Phosphoglucan, water dikinase, chloroplastic (GWD3) in Arabidopsis thaliana [Q6ZY51]

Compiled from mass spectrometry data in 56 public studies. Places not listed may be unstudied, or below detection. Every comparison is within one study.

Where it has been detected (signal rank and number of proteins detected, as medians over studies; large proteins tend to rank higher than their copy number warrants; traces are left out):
* cell suspension culture: no. 640 of 4800 (1 study)
* leaf: no. 650 of 2500 (15 studies, middle half 540 to 890)
* rosette: no. 670 of 2500 (5 studies, 600 to 1400)
* leaf epidermis (Arabidopsis thaliana with Fusarium graminearum): no. 820 of 3600 (1 study)
* leaf epidermis: no. 1100 of 3700 (1 study)
* shoot: no. 1200 of 4400 (5 studies, 800 to 1600)
* seedling: no. 1200 of 4300 (17 studies, middle half 690 to 1600)
* whole plant: no. 1300 of 4600 (5 studies, 740 to 4200)
* cultured cells: no. 1900 of 5100 (2 studies, 990 to 2900)
* seedling (Arabidopsis thaliana with Actinacidiphila cocklensis): no. 1300 of 2400 (1 study)
* seedling (Arabidopsis thaliana with Actinacidiphila bryophytorum): no. 1400 of 2400 (1 study)
* seed: no. 2700 of 7800 (1 study)
* root: no. 3300 of 5700 (2 studies, 3200 to 3300)

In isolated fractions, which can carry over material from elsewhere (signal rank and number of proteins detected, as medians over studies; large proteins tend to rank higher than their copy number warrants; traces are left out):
* leaf, ammonium sulfate fraction: no. 140 of 1300 (1 study)
* leaf, chloroplasts: no. 160 of 1400 (1 study)
* chloroplasts: no. 520 of 3700 (1 study)
* cotyledon, soluble fraction: no. 380 of 1800 (1 study)
* cell suspension culture, soluble fraction: no. 770 of 6000 (1 study)

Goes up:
* 48 h white light vs 0 h (etiolated) — whole seedlings of Arabidopsis thaliana Col-0 grown 3 days in the dark — 1.8× (n=3)
* 72 h white light vs 0 h (etiolated) — whole seedlings of Arabidopsis thaliana Col-0 grown 3 days in the dark — 2.5× (n=3)
* 96 h white light vs 0 h (etiolated) — whole seedlings of Arabidopsis thaliana Col-0 grown 3 days in the dark — 2.8× (n=3)
* rof1 rof2 double mutant vs wild type, both at 22 °C — rof1 rof2 double mutant Arabidopsis thaliana seedlings vs wild-type Arabidopsis thaliana seedlings — 2.9× (n=3)
* rof1 rof2 double mutant vs wild type, both after heat acclimation at 37 °C — rof1 rof2 double mutant Arabidopsis thaliana seedlings vs wild-type Arabidopsis thaliana seedlings — 2.6× (n=3)

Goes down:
* amiNAA10 knockdown vs wild type — leaves of Arabidopsis thaliana — 1.6× (n=3)
* bpg2 mutant with heterozygous uS10c deletion vs wild type — 3-day-old Arabidopsis thaliana seedlings — 1.6× (n=3)
* lincomycin vs untreated, in Col-0 — 6-day-old Arabidopsis thaliana Col-0 seedlings — 3.5× (n=3)
* carbon starvation vs control with carbon — Arabidopsis thaliana Col-0 plants — 4.5× (n=4)
* nitrogen starvation vs control with nitrogen — Arabidopsis thaliana Col-0 plants — 1.8× (n=4)
* carbon starvation vs control with carbon, in atg5 knockout — Arabidopsis thaliana plants — 1.9× (n=4)
* nitrogen starvation vs control with nitrogen, in atg5 knockout — Arabidopsis thaliana plants — 2.2× (n=4); this study has 2 more such comparisons

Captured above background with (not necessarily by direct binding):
* TurboID-ROP6 pull-down vs TurboID-YFP alone, both IAA-treated — streptavidin pull-downs from 7-day-old Arabidopsis thaliana seedlings expressing TurboID-Venus-ROP6 vs streptavidin pull-downs from 7-day-old Arabidopsis thaliana seedlings expressing TurboID-YFP — 3× (n=3)